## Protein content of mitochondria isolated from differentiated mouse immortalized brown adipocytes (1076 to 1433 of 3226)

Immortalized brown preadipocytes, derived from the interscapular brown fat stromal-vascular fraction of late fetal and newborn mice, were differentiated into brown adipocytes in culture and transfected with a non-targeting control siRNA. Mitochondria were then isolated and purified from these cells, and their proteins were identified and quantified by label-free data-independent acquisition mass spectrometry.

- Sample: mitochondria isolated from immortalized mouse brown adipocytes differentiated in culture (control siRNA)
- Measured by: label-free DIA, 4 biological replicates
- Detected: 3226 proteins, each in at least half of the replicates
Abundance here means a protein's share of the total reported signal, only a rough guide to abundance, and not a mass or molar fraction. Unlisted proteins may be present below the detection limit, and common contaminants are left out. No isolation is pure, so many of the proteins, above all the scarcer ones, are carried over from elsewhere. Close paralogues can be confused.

| gene name | abundance (ppm) |
| --- | --- |
| Sgcd | 130 |
| Fahd1 | 130 |
| Smdt1 | 130 |
| Sdhaf2 | 130 |
| H2-K1 | 130 |
| Fmc1 | 130 |
| Arpc2 | 130 |
| Macf1 | 130 |
| Lox | 130 |
| H2-T10 | 130 |
| Mpv17 | 130 |
| Ehd4 | 130 |
| Lgals9 | 130 |
| Lnpep | 130 |
| Picalm | 120 |
| Farsb | 120 |
| Gcat | 120 |
| Dnajb11 | 120 |
| Ddx6 | 120 |
| L2hgdh | 120 |
| Hmox2 | 120 |
| Tkt | 120 |
| Nipsnap3b | 120 |
| Ogfod3 | 120 |
| Mrpl57 | 120 |
| G6pdx | 120 |
| Bnip3 | 120 |
| S100a10 | 120 |
| Zfpl1 | 120 |
| Khdrbs1 | 120 |
| Cox7a2 | 120 |
| Lama5 | 120 |
| Slc4a4 | 120 |
| Tor3a | 120 |
| Asph | 120 |
| Smim26 | 120 |
| Tmed5 | 120 |
| Pde3b | 120 |
| Eif3l | 120 |
| Sub1 | 120 |
| Cd1d1 | 120 |
| Clptm1 | 120 |
| Mipep | 120 |
| Sec23b | 120 |
| Tmpo | 120 |
| Rcn3 | 120 |
| Utrn | 120 |
| Mrpl34 | 120 |
| Ctnnd1 | 120 |
| Naglu | 120 |
| Arsa | 120 |
| Gng12 | 120 |
| Lias | 120 |
| Fkbp10 | 120 |
| Card19 | 120 |
| Rbmxl1 | 120 |
| Psap | 120 |
| Gnb2 | 120 |
| Cebpzos | 120 |
| Rtn4ip1 | 120 |
| Nomo1 | 120 |
| Celf1 | 120 |
| Abcb6 | 120 |
| Vps35 | 120 |
| Abcf1 | 120 |
| Slc39a7 | 120 |
| Pvr | 120 |
| Plcb3 | 120 |
| Endog | 120 |
| Prkaca | 120 |
| Wars2 | 120 |
| Coa3 | 120 |
| Tardbp | 120 |
| Cars2 | 120 |
| Pars2 | 120 |
| Nln | 110 |
| Cnpy4 | 110 |
| Rab8a | 110 |
| Rdx | 110 |
| Atp13a1 | 110 |
| Rdh13 | 110 |
| Ilk | 110 |
| Pcbp1 | 110 |
| Naxd | 110 |
| Slc2a4 | 110 |
| Tbl2 | 110 |
| Acsl5 | 110 |
| Scfd1 | 110 |
| Man2a1 | 110 |
| C3 | 110 |
| Phgdh | 110 |
| Sco1 | 110 |
| Copg2 | 110 |
| Miga2 | 110 |
| Tmem160 | 110 |
| Apoe | 110 |
| Mmgt1 | 110 |
| Dnaja2 | 110 |
| Tmem65 | 110 |
| Nckap1 | 110 |
| Flnb | 110 |
| Igf2bp2 | 110 |
| Sbds | 110 |
| Sec24b | 110 |
| Hexa | 110 |
| Nrp1 | 110 |
| Eif4h | 110 |
| Maip1 | 110 |
| Bst2 | 110 |
| Hnrnpd | 110 |
| Mogs | 110 |
| Eif2s1 | 110 |
| Acsl4 | 110 |
| Ptcd2 | 110 |
| Sts | 110 |
| Nme1 | 110 |
| Arf6 | 110 |
| Ptbp1 | 110 |
| Fmr1 | 110 |
| Msmo1 | 110 |
| Ythdf2 | 110 |
| Smim8 | 110 |
| Immp2l | 110 |
| Tmod3 | 110 |
| Eif3d | 110 |
| Naca | 110 |
| Cul1 | 110 |
| Pisd | 110 |
| Yipf4 | 110 |
| Tpt1 | 110 |
| Lima1 | 110 |
| Acaca | 110 |
| Tln2 | 110 |
| Ppp1ca | 110 |
| Dhrs1 | 100 |
| Srsf2 | 100 |
| Cpd | 100 |
| Pdk4 | 100 |
| Bola1 | 100 |
| Arcn1 | 100 |
| Pgd | 100 |
| Gstz1 | 100 |
| Mcm5 | 100 |
| Slc25a44 | 100 |
| Slc25a15 | 100 |
| Hnrnpab | 100 |
| Srprb | 100 |
| Atp6ap1 | 100 |
| Stat1 | 100 |
| Vamp3 | 100 |
| Arpc5 | 100 |
| Mrpl32 | 100 |
| Tmed4 | 100 |
| Crtap | 100 |
| Sf3b1 | 100 |
| Dynll2 | 100 |
| Mpp7 | 100 |
| Adrb3 | 100 |
| Dnajc3 | 100 |
| Mcam | 100 |
| Daam1 | 100 |
| Edf1 | 100 |
| Gfer | 100 |
| Mavs | 100 |
| Gnpat | 100 |
| P3h1 | 100 |
| Hnrnph2 | 100 |
| Gusb | 100 |
| Elavl1 | 99 |
| Angptl4 | 99 |
| Pigs | 99 |
| Rexo2 | 99 |
| Eps15l1 | 99 |
| Hdhd5 | 99 |
| Tha1 | 99 |
| Vps11 | 99 |
| Ptgfrn | 99 |
| Cfd | 98 |
| Tmem30a | 98 |
| Macroh2a1 | 98 |
| Mrps33 | 98 |
| Trnt1 | 98 |
| Rhog | 98 |
| Tmem109 | 98 |
| Selenof | 97 |
| Fermt2 | 97 |
| Pld3 | 97 |
| Purb | 97 |
| Gnaq | 97 |
| Pcna | 97 |
| Mtnd5 | 97 |
| Mlycd | 96 |
| Cers2 | 96 |
| Gk | 96 |
| Eif4a3 | 96 |
| Dhx9 | 96 |
| Ythdf3 | 96 |
| Fam241a | 96 |
| Mtfp1 | 96 |
| Ppp2r1a | 96 |
| Uqcrh | 95 |
| Spryd4 | 95 |
| Tap2 | 95 |
| Lrrfip2 | 95 |
| Foxred1 | 95 |
| Eif4e | 95 |
| Col18a1 | 94 |
| Myo1b | 94 |
| Ccdc47 | 94 |
| Matr3 | 94 |
| Ndufv3 | 94 |
| Gstm1 | 94 |
| Sec62 | 94 |
| Neu1 | 93 |
| Gatb | 93 |
| Arsb | 93 |
| Hnrnpl | 93 |
| Sil1 | 93 |
| Slc25a33 | 93 |
| Synj2bp | 92 |
| Arl1 | 92 |
| Epb41l1 | 92 |
| Mrpl30 | 92 |
| Lss | 92 |
| Pdf | 92 |
| Acp2 | 92 |
| Akr7a2 | 91 |
| Pofut2 | 91 |
| Psmc2 | 91 |
| Timm8a1 | 91 |
| Aacs | 91 |
| Nptn | 91 |
| Aimp1 | 91 |
| Camk2g | 91 |
| Alcam | 90 |
| Ktn1 | 90 |
| Ewsr1 | 90 |
| Coq4 | 90 |
| Timm22 | 90 |
| Coro1c | 90 |
| Abcd3 | 90 |
| Vmp1 | 89 |
| Adck5 | 89 |
| Iba57 | 89 |
| Psma1 | 89 |
| Gpam | 89 |
| Cyfip1 | 89 |
| Acbd3 | 89 |
| Lamb2 | 89 |
| Uqcc5 | 88 |
| Aplp2 | 88 |
| Srpra | 88 |
| Vps13a | 88 |
| Bzw1 | 88 |
| Creld2 | 88 |
| Mrps18c | 88 |
| Abcc1 | 88 |
| Gfm2 | 88 |
| Idi1 | 88 |
| Pet100 | 87 |
| Bgn | 87 |
| Acot7 | 87 |
| Hdhd2 | 87 |
| Itpr2 | 87 |
| Gna13 | 87 |
| Vars2 | 87 |
| Fitm2 | 86 |
| Sardh | 86 |
| Hmox1 | 86 |
| Preb | 86 |
| Rab5b | 86 |
| Dad1 | 86 |
| Trim32 | 86 |
| Cdc42bpa | 86 |
| Srp68 | 86 |
| Mpp1 | 86 |
| Eif3g | 86 |
| Ldhb | 86 |
| Ndufaf7 | 85 |
| Rdh14 | 85 |
| Nit2 | 85 |
| Plaat3 | 85 |
| Lamtor2 | 85 |
| Lnpk | 85 |
| Phyh | 85 |
| Upf1 | 84 |
| Pex14 | 84 |
| Aars2 | 84 |
| Gstp1 | 84 |
| Pi4ka | 84 |
| Emc8 | 84 |
| Nid2 | 83 |
| Asah1 | 83 |
| Parva | 83 |
| Myof | 83 |
| Lrrk2 | 83 |
| Agfg1 | 83 |
| Ap1b1 | 83 |
| Hnrnpc | 83 |
| Ppt2 | 83 |
| Fuca1 | 83 |
| Pacsin2 | 83 |
| Sfxn3 | 83 |
| Hp1bp3 | 83 |
| Tmem256 | 83 |
| Sema6d | 83 |
| Arfgap2 | 83 |
| Rab21 | 83 |
| Dhx30 | 83 |
| Emd | 82 |
| Cmtm4 | 82 |
| Pmvk | 82 |
| Set | 82 |
| Eif3f | 82 |
| Dmac1 | 82 |
| Fbl | 82 |
| Slc29a1 | 82 |
| Prkar2b | 82 |
| Mcee | 82 |
| Pgam1 | 82 |
| Tor1aip2 | 82 |
| Lars1 | 81 |
| Tpr | 81 |
| Naa50 | 81 |
| Mbnl1 | 81 |
| Tefm | 81 |
| Tubb4b | 81 |
| Ano10 | 81 |
| Zmpste24 | 81 |
| Itsn1 | 81 |
| Hspa13 | 80 |
| Snrpb | 80 |
| Kars1 | 80 |
| Ccdc127 | 80 |
| Fen1 | 80 |
| Glb1 | 80 |
| Npepps | 80 |
| Lpgat1 | 80 |
| Nsf | 80 |
| Pakap | 80 |
| Dpm1 | 80 |
| Ap2a1 | 80 |
| Bnip1 | 80 |
| Csrp1 | 79 |
| Prdx2 | 79 |
| Ung | 79 |
| Cobll1 | 79 |
| Plxnb2 | 79 |
| Ergic3 | 79 |
| Tomm5 | 79 |
| Acad11 | 79 |
| Vasp | 79 |
| Fads2 | 79 |
| Eif1a | 79 |
| Hmgb3 | 79 |
| Snx3 | 79 |
| Abhd1 | 79 |
| Acox1 | 79 |